**DOT1L inhibitor SGC-0946 versus vehicle in cultured mouse CD8 T cells: whole-cell proteome**

Mouse CD8 T cells were activated and expanded for 8 days in culture with either SGC-0946 or the DMSO vehicle. SGC-0946 is a selective inhibitor that blocks the catalytic activity of DOT1L, the methyltransferase responsible for histone H3 lysine 79 methylation. Comparing the treated cells with vehicle controls tests whether DOT1L's enzymatic activity controls CD8 T cell identity.

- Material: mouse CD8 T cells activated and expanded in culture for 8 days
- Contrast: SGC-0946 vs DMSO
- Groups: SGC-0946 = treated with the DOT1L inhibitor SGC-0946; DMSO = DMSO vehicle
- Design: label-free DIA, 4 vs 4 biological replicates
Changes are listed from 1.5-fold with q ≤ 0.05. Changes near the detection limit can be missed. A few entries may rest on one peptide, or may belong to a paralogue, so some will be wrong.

Of 6844 proteins tested, 208 were higher and 84 lower in “SGC-0946” than in “DMSO”.

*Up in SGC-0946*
- Gzme – Granzyme E [P08884] [140×, q=8e-06]
- Ca2 – Carbonic anhydrase 2 [P00920] [12×, q=3e-06]
- Tgm2 – Protein-glutamine gamma-glutamyltransferase 2 [P21981] [11×, q=2e-05]
- Gzmc – Granzyme C [P08882] [10×, q=2e-05]
- Basp1 – Brain acid soluble protein 1 [Q91XV3] [7.8×, q=3e-06]
- Aif1l – Allograft inflammatory factor 1-like [Q9EQX4] [7.4×, q=0.01]
- Klrb1c – Killer cell lectin-like receptor subfamily B member 1C [P27814] [7.3×, q=0.0005]
- Ppt2 – Lysosomal thioesterase PPT2 [O35448] [6.9×, q=0.008]
- Syk – Tyrosine-protein kinase SYK [P48025] [6×, q=0.004]
- Slfn5 – Schlafen family member 5 [Q8CBA2] [5.9×, q=0.0005]
- Marcks – Myristoylated alanine-rich C-kinase substrate [P26645] [5.9×, q=2e-05]
- Nrp1 – Neuropilin-1 [P97333] [5.6×, q=0.003]
- Lmna – Prelamin-A/C [P48678] [5.4×, q=6e-05]
- Havcr2 – Hepatitis A virus cellular receptor 2 homolog [Q8VIM0] [5.4×, q=0.007]
- Ptms – Parathymosin [Q9D0J8] [5.1×, q=2e-05]
- Slc16a6 – Monocarboxylate transporter 7 [B1AT66] [5×, q=0.001]
- Fkbp11 – Peptidyl-prolyl cis-trans isomerase FKBP11 [Q9D1M7] [4.6×, q=0.02]
- Gzma – Granzyme A [P11032] [4.6×, q=0.001]
- Adam8 – Disintegrin and metalloproteinase domain-containing protein 8 [Q05910] [4.6×, q=0.009]
- Sh2d5 – SH2 domain-containing protein 5 [Q8JZW5] [4.4×, q=0.003]
- Cd244 – Natural killer cell receptor 2B4 [Q07763] [4.2×, q=0.0003]
- Kiaa1671 – Uncharacterized protein KIAA1671 [Q8BRV5] [4.1×, q=0.0004]
- Fosl2 – Fos-related antigen 2 [P47930] [4.1×, q=0.009]
- Gstm1 – Glutathione S-transferase Mu 1 [P10649] [4×, q=7e-05]
- Prf1 – Perforin-1 [P10820] [4×, q=0.0002]
- Clnk – Cytokine-dependent hematopoietic cell linker [Q9QZE2] [4×, q=0.01]
- Ifitm3 – Interferon-induced transmembrane protein 3 [Q9CQW9] [3.9×, q=2e-05]
- Mt2 – Metallothionein-2 [P02798] [3.9×, q=0.0002]
- Tmem205 – Transmembrane protein 205 [Q91XE8] [3.9×, q=0.0004]
- Styk1 – Tyrosine-protein kinase STYK1 [Q6J9G1] [3.9×, q=0.006]
- Anxa1 – Annexin A1 [P10107] [3.8×, q=2e-05]
- Ccdc91 – Coiled-coil domain-containing protein 91 [Q9D8L5] [3.7×, q=0.002]
- Cd160 – CD160 antigen [O88875] [3.6×, q=0.006]
- Ifitm2/Ifitm3 – Interferon-induced transmembrane protein 2 [Q99J93] [3.5×, q=0.0001]
- Ldhb – L-lactate dehydrogenase B chain [P16125] [3.5×, q=7e-05]
- Cyp2s1 – Cytochrome P450 2S1 [Q9DBX6] [3.5×, q=4e-05]
- Mt1 – Metallothionein-1 [P02802] [3.5×, q=0.0008]
- Ifitm1 – Interferon-induced transmembrane protein 1 [Q9D103] [3.4×, q=3e-05]
- Uchl1 – Ubiquitin carboxyl-terminal hydrolase isozyme L1 [Q9R0P9] [3.4×, q=8e-06]
- Tnfrsf9 – Tumor necrosis factor receptor superfamily member 9 [P20334] [3.3×, q=0.0001]
- Kctd12 – BTB/POZ domain-containing protein KCTD12 [Q6WVG3] [3.2×, q=8e-06]
- Maff – Transcription factor MafF [O54791] [3.1×, q=0.001]
- Tmem176b – Transmembrane protein 176B [Q9R1Q6] [3.1×, q=0.002]
- Abcg2 – Broad substrate specificity ATP-binding cassette transporter ABCG2 [Q7TMS5] [3.1×, q=0.002]
- P4ha2 – Prolyl 4-hydroxylase subunit alpha-2 [Q60716] [3×, q=0.008]
- Smpdl3b – Acid sphingomyelinase-like phosphodiesterase 3b [P58242] [3×, q=0.003]
- Sccpdh – Saccharopine dehydrogenase-like oxidoreductase [Q8R127] [2.9×, q=6e-05]
- Gatm – Glycine amidinotransferase, mitochondrial [Q9D964] [2.9×, q=0.003]
- Wwox – WW domain-containing oxidoreductase [Q91WL8] [2.9×, q=0.02]
- Aldh5a1 – Succinate-semialdehyde dehydrogenase, mitochondrial [Q8BWF0] [2.9×, q=7e-05]
- Arrb1 – Beta-arrestin-1 [Q8BWG8] [2.8×, q=0.0009]
- Fcer1g – High affinity immunoglobulin epsilon receptor subunit gamma [P20491] [2.8×, q=0.006]
- Rpp25 – Ribonuclease P protein subunit p25 [Q91WE3] [2.8×, q=0.003]
- Ccr5 – C-C chemokine receptor type 5 [P51682] [2.8×, q=0.0001]
- Plod2 – Procollagen-lysine,2-oxoglutarate 5-dioxygenase 2 [Q9R0B9] [2.7×, q=6e-05]
- H1-0 – Histone H1.0 [P10922] [2.7×, q=0.0004]
- Lyn – Tyrosine-protein kinase Lyn [P25911] [2.7×, q=5e-05]
- Ckap4 – Cytoskeleton-associated protein 4 [Q8BMK4] [2.7×, q=0.003]
- Cnn3 – Calponin-3 [Q9DAW9] [2.7×, q=0.02]
- Padi2 – Protein-arginine deiminase type-2 [Q08642] [2.6×, q=8e-06]
- Hmox1 – Heme oxygenase 1 [P14901] [2.6×, q=0.003]
- Napsa – Napsin-A [O09043] [2.5×, q=0.0001]
- Cdh1 – Cadherin-1 [P09803] [2.5×, q=0.004]
- Pygl – Glycogen phosphorylase, liver form [Q9ET01] [2.5×, q=0.02]
- Gpc1 – Glypican-1 [Q9QZF2] [2.4×, q=0.01]
- Selenon – Selenoprotein N [D3Z2R5] [2.4×, q=0.003]
- Il12rb2 – Interleukin-12 receptor subunit beta-2 [P97378] [2.4×, q=0.04]
- Il12rb1 – Interleukin-12 receptor subunit beta-1 [Q60837] [2.4×, q=4e-05]
- Nfil3 – Nuclear factor interleukin-3-regulated protein [O08750] [2.3×, q=0.002]
- Tnfsf10 – Tumor necrosis factor ligand superfamily member 10 [P50592] [2.3×, q=0.04]
- Plxnb2 – Plexin-B2 [B2RXS4] [2.3×, q=0.002]
- Socs1 – Suppressor of cytokine signaling 1 [O35716] [2.3×, q=0.02]
- Bag3 – BAG family molecular chaperone regulator 3 [Q9JLV1] [2.3×, q=0.004]
- Tjp1 – Tight junction protein 1 [P39447] [2.2×, q=0.002]
- Atp6v0a1 – V-type proton ATPase 116 kDa subunit a 1 [Q9Z1G4] [2.2×, q=0.01]
- Ptgr1 – Prostaglandin reductase 1 [Q91YR9] [2.2×, q=0.001]
- Serpinb1a – Leukocyte elastase inhibitor A [Q9D154] [2.2×, q=6e-05]
- Lag3 – Lymphocyte activation gene 3 protein [Q61790] [2.2×, q=0.03]
- Plscr1 – Phospholipid scramblase 1 [Q9JJ00] [2.2×, q=5e-05]
- Ublcp1 – Ubiquitin-like domain-containing CTD phosphatase 1 [Q8BGR9] [2.1×, q=0.0007]
- Phykpl – 5-phosphohydroxy-L-lysine phospho-lyase [Q8R1K4] [2.1×, q=0.05]
- Nqo1 – NAD(P)H dehydrogenase [quinone] 1 [Q64669] [2.1×, q=0.0007]
- Ckb – Creatine kinase B-type [Q04447] [2.1×, q=6e-05]
- Tjp2 – Tight junction protein 2 [Q9Z0U1] [2×, q=0.0002]
- Vat1 – Synaptic vesicle membrane protein VAT-1 homolog [Q62465] [2×, q=2e-05]
- Pdrg1 – p53 and DNA damage-regulated protein 1 [P59048] [2×, q=0.03]
- Ehbp1l1 – EH domain-binding protein 1-like protein 1 [Q99MS7] [2×, q=0.005]
- Ctnnb1 – Catenin beta-1 [Q02248] [2×, q=0.007]
- Anxa2 – Annexin A2 [P07356] [2×, q=2e-05]
- Rilpl1 – RILP-like protein 1 [Q9JJC6] [2×, q=0.03]
- Sord – Sorbitol dehydrogenase [Q64442] [2×, q=0.03]
- Pck2 – Phosphoenolpyruvate carboxykinase [GTP], mitochondrial [Q8BH04] [1.9×, q=0.0009]
- Smpdl3a – Cyclic GMP-AMP phosphodiesterase SMPDL3A [P70158] [1.9×, q=0.003]
- Aox3/Xdh – Aldehyde oxidase 3 [G3X982] [1.9×, q=0.004]
- Nme4 – Nucleoside diphosphate kinase, mitochondrial [Q9WV84] [1.9×, q=0.02]
- Sytl2 – Synaptotagmin-like protein 2 [Q99N50] [1.9×, q=0.0004]
- Cemip2 – Cell surface hyaluronidase [Q5FWI3] [1.9×, q=0.02]
- Tmem106a – Transmembrane protein 106A [Q8VC04] [1.9×, q=0.008]
- Fchsd1 – F-BAR and double SH3 domains protein 1 [Q6PFY1] [1.9×, q=0.03]
- Sirt5 – NAD-dependent protein deacylase sirtuin-5, mitochondrial [Q8K2C6] [1.9×, q=0.01]
- Plcg2 – 1-phosphatidylinositol 4,5-bisphosphate phosphodiesterase gamma-2 [Q8CIH5] [1.9×, q=0.0002]
- Exoc6b – Exocyst complex component 6B [A6H5Z3] [1.9×, q=0.02]
- Sqor – Sulfide:quinone oxidoreductase, mitochondrial [Q9R112] [1.9×, q=0.007]
- S100a10 – Protein S100-A10 [P08207] [1.9×, q=0.0006]
- Mapk12 – Mitogen-activated protein kinase 12 [O08911] [1.9×, q=0.01]
- Q9CWB7 – Glutaredoxin-like protein C5orf63 homolog [1.9×, q=0.01]
- Lgals3 – Galectin-3 [P16110] [1.9×, q=0.001]
- Pltp – Phospholipid transfer protein [P55065] [1.9×, q=0.0004]
- Crip2 – Cysteine-rich protein 2 [Q9DCT8] [1.8×, q=0.004]
- P2ry14 – P2Y purinoceptor 14 [Q9ESG6] [1.8×, q=0.01]
- Cuedc1 – CUE domain-containing protein 1 [Q8R3V6] [1.8×, q=0.03]
- Fah – Fumarylacetoacetase [P35505] [1.8×, q=0.003]
- Nqo2 – Ribosyldihydronicotinamide dehydrogenase [quinone] [Q9JI75] [1.8×, q=0.007]
- Acp2 – Lysosomal acid phosphatase [P24638] [1.8×, q=0.02]
- Cyp4f3 – Cytochrome P450 4F3 [Q99N16] [1.8×, q=0.01]
- Pafah1b3 – Platelet-activating factor acetylhydrolase IB subunit alpha1 [Q61205] [1.8×, q=8e-05]
- Ifih1 – Interferon-induced helicase C domain-containing protein 1 [Q8R5F7] [1.8×, q=0.01]
- Pfn2 – Profilin-2 [Q9JJV2] [1.8×, q=0.01]
- Iigp1 – Interferon-inducible GTPase 1 [Q9QZ85] [1.8×, q=0.02]
- Dapk2 – Death-associated protein kinase 2 [Q8VDF3] [1.8×, q=0.02]
- Cmpk2 – UMP-CMP kinase 2, mitochondrial [Q3U5Q7] [1.8×, q=0.004]
- Steap3 – Metalloreductase STEAP3 [Q8CI59] [1.8×, q=0.002]
- Selenbp1/Selenbp2 – Methanethiol oxidase [P17563] [1.8×, q=0.04]
- Pecr – Peroxisomal trans-2-enoyl-CoA reductase [Q99MZ7] [1.8×, q=0.02]
- Polm – DNA-directed DNA/RNA polymerase mu [Q9JIW4] [1.8×, q=0.02]
- Isg15 – Ubiquitin-like protein ISG15 [Q64339] [1.8×, q=0.01]
- Mvb12b – Multivesicular body subunit 12B [Q6KAU4] [1.8×, q=0.03]
- Naaa – N-acylethanolamine-hydrolyzing acid amidase [Q9D7V9] [1.8×, q=0.004]
- Sqstm1 – Sequestosome-1 [Q64337] [1.8×, q=0.002]
- Snx18 – Sorting nexin-18 [Q91ZR2] [1.7×, q=0.02]
- Mpzl3 – Myelin protein zero-like protein 3 [Q3V3F6] [1.7×, q=0.02]
- Niban1 – Protein Niban 1 [Q3UW53] [1.7×, q=6e-05]
- Il2rb – Interleukin-2 receptor subunit beta [P16297] [1.7×, q=0.002]
- Arpp19/Ensa – cAMP-regulated phosphoprotein 19 [P56212] [1.7×, q=0.008]
- Stx11 – Syntaxin-11 [Q9D3G5] [1.7×, q=0.02]
- Lpp – Lipoma-preferred partner homolog [Q8BFW7] [1.7×, q=0.0005]
- Sorbs1 – Sorbin and SH3 domain-containing protein 1 [Q62417] [1.7×, q=0.02]
- Aldh7a1 – Alpha-aminoadipic semialdehyde dehydrogenase [Q9DBF1] [1.7×, q=0.0007]
- Stard5 – StAR-related lipid transfer protein 5 [Q9EPQ7] [1.7×, q=0.04]
- Cnrip1 – CB1 cannabinoid receptor-interacting protein 1 [Q5M8N0] [1.7×, q=0.02]
- Ly6c2 – Lymphocyte antigen 6C2 [P0CW03] [1.7×, q=0.0003]
- Serpinb6 – Serpin B6 [Q60854] [1.7×, q=0.0004]
- Marcksl1 – MARCKS-related protein [P28667] [1.7×, q=0.008]
- Fgl2 – Fibroleukin [P12804] [1.7×, q=0.009]
- Pglyrp1 – Peptidoglycan recognition protein 1 [O88593] [1.7×, q=0.03]
- Niban2 – Protein Niban 2 [Q8R1F1] [1.7×, q=0.003]
- Apobr – Apolipoprotein B receptor [Q8VBT6] [1.7×, q=0.002]
- Jarid2 – Protein Jumonji [Q62315] [1.7×, q=0.02]
- Notch2 – Neurogenic locus notch homolog protein 2 [O35516] [1.7×, q=0.003]
- Rnf181 – E3 ubiquitin-protein ligase RNF181 [Q9CY62] [1.6×, q=0.02]
- Cpox – Oxygen-dependent coproporphyrinogen-III oxidase, mitochondrial [P36552] [1.6×, q=0.001]
- Ggt1 – Glutathione hydrolase 1 proenzyme [Q60928] [1.6×, q=0.003]
- Auh – Methylglutaconyl-CoA hydratase, mitochondrial [Q9JLZ3] [1.6×, q=0.004]
- Gpd2 – Glycerol-3-phosphate dehydrogenase, mitochondrial [Q64521] [1.6×, q=0.0002]
- Anxa4 – Annexin A4 [P97429] [1.6×, q=6e-05]
- Ctsl – Procathepsin L [P06797] [1.6×, q=0.003]
- Abhd14b – Putative protein-lysine deacylase ABHD14B [Q8VCR7] [1.6×, q=0.01]
- Tnks1bp1 – 182 kDa tankyrase-1-binding protein [P58871] [1.6×, q=0.002]
- Swap70 – Switch-associated protein 70 [Q6A028] [1.6×, q=0.02]
- Xdh – Xanthine dehydrogenase/oxidase [Q00519] [1.6×, q=0.007]
- Parp12 – Protein mono-ADP-ribosyltransferase PARP12 [Q8BZ20] [1.6×, q=0.002]
- Cobll1 – Cordon-bleu protein-like 1 [Q3UMF0] [1.6×, q=0.003]
- Tjp3/Tjp2 – Tight junction protein ZO-3 [Q9QXY1] [1.6×, q=0.05]
- Pon3 – Serum paraoxonase/lactonase 3 [Q62087] [1.6×, q=0.03]
- Ly6a – Lymphocyte antigen 6A-2/6E-1 [P05533] [1.6×, q=0.04]
- Poglut3 – Protein O-glucosyltransferase 3 [G5E897] [1.6×, q=0.02]
- Itga2 – Integrin alpha-2 [Q62469] [1.6×, q=0.01]
- Asns – Asparagine synthetase [glutamine-hydrolyzing] [Q61024] [1.6×, q=0.02]
- Dnph1 – 5-hydroxymethyl-dUMP N-hydrolase [Q80VJ3] [1.6×, q=0.01]
- Tubb6 – Tubulin beta-6 chain [Q922F4] [1.6×, q=0.02]
- Tdrp – Testis development-related protein [Q8C5P7] [1.6×, q=0.03]
- Lrrc20 – Leucine-rich repeat-containing protein 20 [Q8CI70] [1.5×, q=0.02]
- Lrp10 – Low-density lipoprotein receptor-related protein 10 [Q7TQH7] [1.5×, q=0.004]
- Ptpre – Receptor-type tyrosine-protein phosphatase epsilon [P49446] [1.5×, q=0.006]
- Gbp2 – Guanylate-binding protein 2 [Q9Z0E6] [1.5×, q=0.004]
- Q9CRC3 – UPF0235 protein C15orf40 homolog [1.5×, q=0.03]
- Tgtp2/Tgtp1 – T-cell-specific guanine nucleotide triphosphate-binding protein 2 [Q3T9E4] [1.5×, q=0.008]
- Myo6 – Unconventional myosin-VI [Q64331] [1.5×, q=0.01]
- FRRS1 – Ferric-chelate reductase 1 [Q8K385] [1.5×, q=0.04]
- Ctso – Cathepsin O [Q8BM88] [1.5×, q=0.02]
- Rmdn1 – Regulator of microtubule dynamics protein 1 [Q9DCV4] [1.5×, q=0.001]
- Usb1 – U6 snRNA phosphodiesterase 1 [Q91W78] [1.5×, q=0.05]
- Entpd1 – Ectonucleoside triphosphate diphosphohydrolase 1 [P55772] [1.5×, q=0.01]
- Bid – BH3-interacting domain death agonist [P70444] [1.5×, q=0.02]
- Hsd17b11 – Estradiol 17-beta-dehydrogenase 11 [Q9EQ06] [1.5×, q=0.01]
- Sumo2/Sumo3 – Small ubiquitin-related modifier 2 [P61957] [1.5×, q=0.04]
- Myh14 – Myosin-14 [Q6URW6] [1.5×, q=0.04]
- Nedd4 – E3 ubiquitin-protein ligase NEDD4 [P46935] [1.5×, q=0.0007]

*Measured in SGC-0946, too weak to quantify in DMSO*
- Gzmf – Granzyme F [P08883] [4/4 replicates]
- Upp1 – Uridine phosphorylase 1 [P52624] [4/4 replicates]
- Gzmg – Granzyme G [P13366] [4/4 replicates]
- Scin – Scinderin [Q60604] [4/4 replicates]
- Gzmd – Granzyme D [P11033] [4/4 replicates]
- Dag1 – Dystroglycan 1 [Q62165] [4/4 replicates]
- Stard10 – START domain-containing protein 10 [Q9JMD3] [4/4 replicates]
- Nebl – LIM zinc-binding domain-containing Nebulette [Q9DC07] [4/4 replicates]
- Mcpt8 – Mast cell protease 8 [P43430] [4/4 replicates]
- Ctbp2 – C-terminal-binding protein 2 [P56546] [4/4 replicates]
- Spp1 – Osteopontin [P10923] [4/4 replicates]
- Epcam – Epithelial cell adhesion molecule [Q99JW5] [4/4 replicates]
- Tusc1 – Tumor suppressor candidate gene 1 protein homolog [Q673H1] [4/4 replicates]
- Alox5 – Polyunsaturated fatty acid 5-lipoxygenase [P48999] [4/4 replicates]
- Dhdh – Trans-1,2-dihydrobenzene-1,2-diol dehydrogenase [Q9DBB8] [4/4 replicates]
- Itgam – Integrin alpha-M [P05555] [4/4 replicates]
- Tnfrsf8 – Tumor necrosis factor receptor superfamily member 8 [Q60846] [4/4 replicates]
- Slc27a6 – Long-chain fatty acid transport protein 6 [E9Q9W4] [4/4 replicates]
- Espn – Espin [Q9ET47] [4/4 replicates]
- Vangl1 – Vang-like protein 1 [Q80Z96] [4/4 replicates]

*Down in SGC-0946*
- Cd6 – T-cell differentiation antigen CD6 [Q61003] [4.5×, q=5e-06]
- St8sia1 – Alpha-N-acetylneuraminide alpha-2,8-sialyltransferase [Q64687] [3.8×, q=0.002]
- Cd5 – T-cell surface glycoprotein CD5 [P13379] [3.8×, q=6e-06]
- St6gal1 – Beta-galactoside alpha-2,6-sialyltransferase 1 [Q64685] [3.1×, q=0.02]
- Foxp4 – Forkhead box protein P4 [Q9DBY0] [3.1×, q=0.04]
- Trp53i11 – Tumor protein p53-inducible protein 11 [Q4QQM4] [2.9×, q=0.0004]
- Ltb – Lymphotoxin-beta [P41155] [2.5×, q=0.002]
- Sult2b1 – Sulfotransferase 2B1 [O35400] [2.4×, q=0.0002]
- Fam241a – Uncharacterized protein FAM241A [Q9CZL2] [2.3×, q=0.0004]
- Slc30a4 – Probable proton-coupled zinc antiporter SLC30A4 [O35149] [2.3×, q=0.01]
- Cd226 – CD226 antigen [Q8K4F0] [2.1×, q=2e-05]
- Cd8b – T-cell surface glycoprotein CD8 beta chain [P10300] [2.1×, q=2e-05]
- Cd8a – T-cell surface glycoprotein CD8 alpha chain [P01731] [2.1×, q=0.02]
- Tmem256 – Transmembrane protein 256 [Q5F285] [2.1×, q=0.006]
- Prkch – Protein kinase C eta type [P23298] [2×, q=0.0001]
- Tspo – Translocator protein [P50637] [2×, q=0.03]
- Crlf3 – Cytokine receptor-like factor 3 [Q9Z2L7] [2×, q=0.0002]
- Gtse1 – G2 and S phase-expressed protein 1 [Q8R080] [2×, q=0.0002]
- Gprin3 – G protein-regulated inducer of neurite outgrowth 3 [Q8BWS5] [1.9×, q=0.0008]
- Il6ra – Interleukin-6 receptor subunit alpha [P22272] [1.9×, q=0.02]
- Skap2 – Src kinase-associated phosphoprotein 2 [Q3UND0] [1.9×, q=0.03]
- Sla – Src-like-adapter [Q60898] [1.8×, q=0.03]
- Filip1l – Filamin A-interacting protein 1-like [Q6P6L0] [1.8×, q=0.01]
- Satb1 – DNA-binding protein SATB1 [Q60611] [1.8×, q=2e-05]
- Taf11 – Transcription initiation factor TFIID subunit 11 [Q99JX1] [1.8×, q=0.05]
- Rad54l – DNA repair and recombination protein RAD54-like [P70270] [1.8×, q=0.04]
- Il2ra – Interleukin-2 receptor subunit alpha [P01590] [1.8×, q=0.002]
- Lpcat1 – Lysophosphatidylcholine acyltransferase 1 [Q3TFD2] [1.8×, q=0.004]
- Lrrc32 – Transforming growth factor beta activator LRRC32 [G3XA59] [1.8×, q=0.03]
- Traf5 – TNF receptor-associated factor 5 [P70191] [1.8×, q=0.01]
- Themis – Protein THEMIS [Q8BGW0] [1.8×, q=7e-05]
- Bcl11b – B-cell lymphoma/leukemia 11B [Q99PV8] [1.7×, q=0.002]
- Ckap2 – Cytoskeleton-associated protein 2 [Q3V1H1] [1.7×, q=0.005]
- Zc3h12d – Probable ribonuclease ZC3H12D [Q8BIY3] [1.7×, q=0.03]
- Hjurp – Holliday junction recognition protein [Q6PG16] [1.7×, q=0.0004]
- Cox7a2 – Cytochrome c oxidase subunit 7A2, mitochondrial [P48771] [1.7×, q=0.03]
- Slc25a40 – Mitochondrial glutathione transporter SLC25A40 [Q8BGP6] [1.7×, q=0.04]
- Tspan14 – Tetraspanin-14 [Q8QZY6] [1.7×, q=0.01]
- Pc – Pyruvate carboxylase, mitochondrial [Q05920] [1.7×, q=0.001]
- Ccdc61 – Centrosomal protein CCDC61 [Q3UJV1] [1.7×, q=0.02]
- Eme1 – Structure-specific endonuclease subunit EME1 [Q8BJW7] [1.7×, q=0.01]
- Map6 – Microtubule-associated protein 6 [Q7TSJ2] [1.7×, q=0.002]
- Jmjd1c – Probable JmjC domain-containing histone demethylation protein 2C [Q69ZK6] [1.7×, q=0.02]
- Stap1 – Signal-transducing adaptor protein 1 [Q9JM90] [1.7×, q=0.004]
- Carhsp1 – Calcium-regulated heat stable protein 1 [Q9CR86] [1.6×, q=0.03]
- Anln – Anillin [Q8K298] [1.6×, q=0.01]
- Man1a1 – Mannosyl-oligosaccharide 1,2-alpha-mannosidase IA [P45700] [1.6×, q=0.002]
- Agpat3 – 1-acyl-sn-glycerol-3-phosphate acyltransferase gamma [Q9D517] [1.6×, q=0.004]
- Plcg1 – 1-phosphatidylinositol 4,5-bisphosphate phosphodiesterase gamma-1 [Q62077] [1.6×, q=0.0004]
- Itgae – Integrin alpha-E [Q60677] [1.6×, q=0.02]
- Elf1 – ETS-related transcription factor Elf-1 [Q60775] [1.6×, q=0.004]
- Gcc2 – GRIP and coiled-coil domain-containing protein 2 [Q8CHG3] [1.6×, q=0.02]
- Flnb – Filamin-B [Q80X90] [1.6×, q=0.004]
- Mrps24 – Small ribosomal subunit protein uS3m [Q9CQV5] [1.6×, q=0.02]
- Rcbtb1 – RCC1 and BTB domain-containing protein 1 [Q6NXM2] [1.6×, q=0.01]
- Kif11 – Kinesin-like protein KIF11 [Q6P9P6] [1.6×, q=0.0009]
- Ptpn1 – Tyrosine-protein phosphatase non-receptor type 1 [P35821] [1.6×, q=0.0005]
- Ska3 – SKA complex subunit 3 [Q8C263] [1.6×, q=0.01]
- P01851 – T-cell receptor beta-2 chain C region [1.6×, q=0.0002]
- Cip2a – Protein CIP2A [Q8BWY9] [1.6×, q=0.0002]
- Skap1 – Src kinase-associated phosphoprotein 1 [Q3UUV5] [1.6×, q=0.0009]
- Irf4 – Interferon regulatory factor 4 [Q64287] [1.6×, q=0.01]
- Cyb5a – Cytochrome b5 [P56395] [1.6×, q=0.002]
- Aspm – Abnormal spindle-like microcephaly-associated protein homolog [Q8CJ27] [1.6×, q=0.02]
- Stat5b – Signal transducer and activator of transcription 5B [P42232] [1.6×, q=0.0004]
- Psrc1 – Proline/serine-rich coiled-coil protein 1 [Q9D0P7] [1.6×, q=0.008]
- Birc5 – Baculoviral IAP repeat-containing protein 5 [O70201] [1.6×, q=0.03]
- Tacc3 – Transforming acidic coiled-coil-containing protein 3 [Q9JJ11] [1.6×, q=0.006]
- Cdc45 – Cell division control protein 45 homolog [Q9Z1X9] [1.6×, q=0.001]
- Carmil2 – Capping protein, Arp2/3 and myosin-I linker protein 2 [Q3V3V9] [1.5×, q=0.005]
- Dgka – Diacylglycerol kinase alpha [O88673] [1.5×, q=0.0003]
- Cyth1 – Cytohesin-1 [Q9QX11] [1.5×, q=0.01]
- Saraf – Store-operated calcium entry-associated regulatory factor [Q8R3Q0] [1.5×, q=0.005]
- Fam118b – Protein FAM118B [Q8C569] [1.5×, q=0.05]
- Cdyl2 – Chromodomain Y-like protein 2 [Q9D5D8] [1.5×, q=0.008]
- Usp3 – Ubiquitin carboxyl-terminal hydrolase 3 [Q91W36] [1.5×, q=0.001]
- Serpini1 – Neuroserpin [O35684] [1.5×, q=0.04]
- Pimreg – Protein PIMREG [Q8BFY7] [1.5×, q=0.0007]
- Otulinl – Inactive ubiquitin thioesterase OTULINL [Q3TVP5] [1.5×, q=0.03]
- Neil3 – Endonuclease 8-like 3 [Q8K203] [1.5×, q=0.01]
- Rcn1 – Reticulocalbin-1 [Q05186] [1.5×, q=0.001]
- Plek – Pleckstrin [Q9JHK5] [1.5×, q=0.01]
- Rasgrp2 – RAS guanyl-releasing protein 2 [Q9QUG9] [1.5×, q=0.008]

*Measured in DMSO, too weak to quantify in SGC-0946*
- Dapl1 – Death-associated protein-like 1 [Q9D757] [4/4 replicates]

In treated cells, granzymes (granzyme E most strongly), perforin, 2B4 (CD244), Klrb1c and the kinase SYK rise. Several granzymes were detected only with the inhibitor. T-cell proteins such as CD5, CD6, both CD8 chains and SATB1 decrease, pointing to a drift toward NK-cell features.